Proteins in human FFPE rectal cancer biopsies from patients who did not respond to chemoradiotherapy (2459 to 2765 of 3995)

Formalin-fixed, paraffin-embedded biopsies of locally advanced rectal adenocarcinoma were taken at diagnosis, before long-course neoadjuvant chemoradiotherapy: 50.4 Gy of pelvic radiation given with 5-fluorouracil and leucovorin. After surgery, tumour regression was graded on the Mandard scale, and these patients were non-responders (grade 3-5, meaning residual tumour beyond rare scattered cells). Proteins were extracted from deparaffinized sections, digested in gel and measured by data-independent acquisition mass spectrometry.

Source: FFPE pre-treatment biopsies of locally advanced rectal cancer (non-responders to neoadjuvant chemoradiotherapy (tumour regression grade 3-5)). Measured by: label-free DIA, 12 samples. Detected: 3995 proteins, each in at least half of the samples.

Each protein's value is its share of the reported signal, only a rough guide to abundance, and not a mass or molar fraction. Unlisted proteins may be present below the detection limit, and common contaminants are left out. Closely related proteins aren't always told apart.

rank	gene	share (ppm)	seen in
2459	ZYX	22	10/12
2460	AP1M1/AP1M2	22	11/12
2461	GP1BB	22	10/12
2462	HLA-DPB1	22	12/12
2463	CBX3	22	12/12
2464	CAPN5	22	11/12
2465	NCKAP1	22	12/12
2466	PTPMT1	22	12/12
2467	B3GNT3	22	11/12
2468	PC	22	12/12
2469	MCCC1	22	11/12
2470	GSKIP	22	11/12
2471	CTPS1	22	12/12
2472	AIP	22	12/12
2473	TMEM119	22	12/12
2474	CBFB	22	12/12
2475	RNASEH2C	22	12/12
2476	MYO5B	22	12/12
2477	MRPL35	21	12/12
2478	IDE	21	12/12
2479	TMX2	21	12/12
2480	COPS3	21	12/12
2481	NHP2	21	12/12
2482	APOC3	21	12/12
2483	MRPL40	21	12/12
2484	ITGA3	21	11/12
2485	ATP2A3	21	10/12
2486	PAPSS1	21	10/12
2487	PADI4	21	9/12
2488	ABHD16A	21	11/12
2489	PGM2L1	21	11/12
2490	KYAT3	21	10/12
2491	TES	21	12/12
2492	MMP12	21	10/12
2493	CKAP5	21	11/12
2494	MCU	21	10/12
2495	FHL2	21	11/12
2496	IDUA	21	12/12
2497	MTIF2	21	9/12
2498	GALC	21	10/12
2499	GMIP	21	9/12
2500	VPS26B	21	12/12
2501	PGGT1B	21	12/12
2502	RFC5	21	11/12
2503	CCDC47	21	12/12
2504	AP2A1	21	12/12
2505	CHLSN	21	12/12
2506	CTBS	21	12/12
2507	PSMG3	21	12/12
2508	GOLPH3	21	11/12
2509	GPS1	21	12/12
2510	RPA1	21	12/12
2511	MUC12	21	10/12
2512	MAP1S	21	12/12
2513	STAT6	21	12/12
2514	TMEM263	21	12/12
2515	RBM12	21	12/12
2516	MTM1	21	10/12
2517	EPB42	21	12/12
2518	FAM136A	21	12/12
2519	RPL22L1	21	12/12
2520	DNAJC10	21	12/12
2521	ILKAP	21	10/12
2522	ANPEP	21	12/12
2523	ACAD8	21	12/12
2524	SEC24D	21	10/12
2525	LCLAT1	20	12/12
2526	DYNC1LI2	20	11/12
2527	PLEKHA6	20	10/12
2528	HMGN4	20	12/12
2529	GSK3A	20	12/12
2530	SELENOS	20	12/12
2531	ZNF326	20	11/12
2532	WDR12	20	11/12
2533	APOBR	20	11/12
2534	MTA2	20	12/12
2535	NEMF	20	12/12
2536	CLPB	20	12/12
2537	HSPA14	20	11/12
2538	SETD3	20	12/12
2539	RABL3	20	11/12
2540	LYN	20	10/12
2541	PRKAR2B	20	12/12
2542	LDAH	20	11/12
2543	GM2A	20	12/12
2544	GALNT12	20	8/12
2545	DKC1	20	12/12
2546	ITGA1	20	12/12
2547	IPO5	20	11/12
2548	MRPL34	20	11/12
2549	HPR	20	12/12
2550	NOP58	20	12/12
2551	SACM1L	20	12/12
2552	UBA6	20	10/12
2553	NES	20	12/12
2554	LMF2	20	12/12
2555	KGD4	20	12/12
2556	KLHDC4	20	11/12
2557	BST1	20	12/12
2558	OTUD6B	20	7/12
2559	RPA3	20	12/12
2560	CHRAC1	20	12/12
2561	HSD17B11	20	12/12
2562	S100A13	20	12/12
2563	UBAP2L	20	12/12
2564	CTSE	20	11/12
2565	SMAP2	20	11/12
2566	MED23	20	6/12
2567	RBM25	20	12/12
2568	PRPF31	20	12/12
2569	FABP6	20	10/12
2570	TIPRL	20	12/12
2571	OARD1	20	8/12
2572	MAN2A1	20	11/12
2573	EFEMP2	20	12/12
2574	SHMT1	20	11/12
2575	OTULINL	20	10/12
2576	ERGIC3	20	12/12
2577	CTSL	20	12/12
2578	SEC24A	20	10/12
2579	PSMG1	20	10/12
2580	PGLYRP2	19	10/12
2581	PTP4A1	19	9/12
2582	TBC1D22A	19	11/12
2583	SNAPIN	19	12/12
2584	ACOT8	19	11/12
2585	NOP16	19	12/12
2586	GCLC	19	12/12
2587	LACTB2	19	12/12
2588	HID1	19	10/12
2589	BCAS2	19	12/12
2590	CAMK2D	19	12/12
2591	AMPD2	19	10/12
2592	ANK1	19	12/12
2593	HPGD	19	10/12
2594	STBD1	19	11/12
2595	KBTBD11	19	10/12
2596	CMTM4	19	11/12
2597	KPNA3	19	12/12
2598	SCRN2	19	11/12
2599	ZFPL1	19	9/12
2600	WNK1	19	10/12
2601	AGK	19	12/12
2602	NAA50	19	12/12
2603	RAF1/ARAF	19	10/12
2604	RBMXL1	19	12/12
2605	SSH3	19	10/12
2606	OGFR	19	11/12
2607	SF3A2	19	11/12
2608	FYTTD1	19	12/12
2609	CD2AP	19	11/12
2610	CISD1	19	12/12
2611	GSK3B	19	12/12
2612	DERPC	19	11/12
2613	LMOD1	19	11/12
2614	SUPT16H	19	10/12
2615	BCAS1	19	10/12
2616	GSTA1/GSTA2	19	9/12
2617	PRKRA	19	12/12
2618	CHMP3	19	12/12
2619	ERI3	19	12/12
2620	ARGLU1	19	11/12
2621	SUMF2	19	12/12
2622	CAD	19	11/12
2623	CTBP2	19	12/12
2624	MYBBP1A	19	10/12
2625	DSG2	19	10/12
2626	AP1G1	19	12/12
2627	PDLIM2	19	10/12
2628	AARS2	19	11/12
2629	OVCA2	19	12/12
2630	TMUB1	19	12/12
2631	CDK9	19	9/12
2632	PRPS1	19	12/12
2633	IDI1	18	12/12
2634	STK38	18	12/12
2635	GK	18	12/12
2636	SNX6	18	12/12
2637	PPID	18	12/12
2638	MAPRE3	18	10/12
2639	CCL20	18	8/12
2640	ENTPD8	18	9/12
2641	SMARCA5	18	11/12
2642	GATD1	18	12/12
2643	NCBP2AS2	18	12/12
2644	ARSL	18	8/12
2645	ARMC1	18	12/12
2646	CNRIP1	18	11/12
2647	PRPF4	18	12/12
2648	P4HA2	18	11/12
2649	TRMT6	18	11/12
2650	ABR	18	7/12
2651	HGS	18	12/12
2652	GBE1	18	12/12
2653	COQ4	18	11/12
2654	EI24	18	11/12
2655	VTI1A	18	12/12
2656	KIF2A	18	11/12
2657	RELA	18	11/12
2658	ABCB7	18	11/12
2659	SH3KBP1	18	12/12
2660	HYI	18	9/12
2661	PSMD1	18	11/12
2662	CFL2	18	12/12
2663	GBP1	18	11/12
2664	PLXNB2	18	11/12
2665	PPP6C	18	11/12
2666	WDR13	18	10/12
2667	PTK2	18	11/12
2668	RIC8A	18	11/12
2669	FOXK1	18	10/12
2670	TAB1	18	11/12
2671	NDUFB8	18	11/12
2672	TOM1	18	12/12
2673	DDX47	18	10/12
2674	GLTP	18	12/12
2675	NIP7	18	12/12
2676	KCTD14	18	11/12
2677	GGT1	18	12/12
2678	GSTM3	18	11/12
2679	ORM1/ORM2	18	12/12
2680	CIAO3	18	10/12
2681	NDUFV3	18	10/12
2682	LIPA	18	12/12
2683	RFC4	18	11/12
2684	BTD	18	11/12
2685	AGO1	18	10/12
2686	MOB4	18	12/12
2687	PNO1	18	11/12
2688	PRPH	18	9/12
2689	TTC1	18	11/12
2690	PNKD	17	12/12
2691	TRMT10C	17	11/12
2692	PUS7	17	10/12
2693	ATP13A1	17	12/12
2694	ECHDC2	17	10/12
2695	GHITM	17	11/12
2696	TUBGCP2	17	11/12
2697	PFAS	17	12/12
2698	PYM1	17	12/12
2699	SART3	17	11/12
2700	SEPHS1	17	11/12
2701	QPCT	17	12/12
2702	FDFT1	17	10/12
2703	DPEP1	17	10/12
2704	RRP9	17	10/12
2705	PUDP	17	10/12
2706	STING1	17	10/12
2707	CRIP2	17	11/12
2708	CHMP4C	17	11/12
2709	PTRHD1	17	12/12
2710	CLYBL	17	11/12
2711	MRPS31	17	10/12
2712	PDHX	17	10/12
2713	GGACT	17	12/12
2714	TMEM205	17	12/12
2715	BCKDHA	17	12/12
2716	ADO	17	12/12
2717	MLYCD	17	11/12
2718	TCERG1	17	11/12
2719	TNS1	17	11/12
2720	THUMPD1	17	12/12
2721	HINT3	17	10/12
2722	ATP6V1C1	17	10/12
2723	NQO2	17	12/12
2724	GBP2	17	12/12
2725	PNKP	17	10/12
2726	FMC1	17	11/12
2727	TFB1M	17	12/12
2728	NDRG3	17	11/12
2729	ASPSCR1	17	10/12
2730	ZNF622	17	11/12
2731	PPP2R5A	17	9/12
2732	ITGA2B	17	12/12
2733	MRI1	17	12/12
2734	BUD23	17	11/12
2735	HUWE1	17	12/12
2736	GCHFR	17	12/12
2737	PLSCR3	17	11/12
2738	CA3	17	6/12
2739	DBR1	17	9/12
2740	RRM2B	17	12/12
2741	CDIPT	17	12/12
2742	MSI2	17	11/12
2743	TACO1	17	12/12
2744	SPON1	17	10/12
2745	DPP4	17	12/12
2746	SNX1	17	11/12
2747	NECTIN2	16	12/12
2748	TIMM8B	16	12/12
2749	MSH2	16	10/12
2750	MFGE8	16	11/12
2751	TSG101	16	10/12
2752	GOLGB1	16	12/12
2753	MRPS10	16	11/12
2754	GYG1	16	12/12
2755	TANGO2	16	11/12
2756	PUM1	16	10/12
2757	RHOT1	16	12/12
2758	ACACA	16	11/12
2759	SERPINB8	16	11/12
2760	RAB11FIP1	16	10/12
2761	MMUT	16	11/12
2762	F9	16	12/12
2763	AGO2	16	9/12
2764	NPLOC4	16	12/12
2765	ABCF3	16	11/12